# RPN2 (Dolichyl-diphosphooligosaccharide--protein glycosyltransferase subunit 2), Cavia porcellus [A0A286XDW8]

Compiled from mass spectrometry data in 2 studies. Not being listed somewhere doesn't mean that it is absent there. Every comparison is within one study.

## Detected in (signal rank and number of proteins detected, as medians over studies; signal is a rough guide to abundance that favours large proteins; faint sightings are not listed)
• sclera; rank 490 of 6100 (1 study)
• cochlea; rank 260 of 1300 (1 study)
• choroid; rank 630 of 6700 (1 study)
• retina; rank 860 of 6600 (1 study)